Mus musculus 4931408C20Rik – RIKEN cDNA 4931408C20 gene

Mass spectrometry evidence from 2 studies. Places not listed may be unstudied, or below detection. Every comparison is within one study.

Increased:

- LPS (10 ng/ml, 24 h) vs untreated [bone marrow-derived macrophages differentiated in vitro with M-CSF from C57BL/6J mice]: 1.9-fold (n=4)
- CYLD-deficient vs wild-type, day 3 of reprogramming [mouse embryonic fibroblasts and early iPSC colonies during reprogramming with Yamanaka factors]: 1.5-fold (n=3)

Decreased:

- LPS plus dexamethasone vs LPS alone (24 h) [bone marrow-derived macrophages differentiated in vitro with M-CSF from C57BL/6J mice]: 1.6-fold (n=4)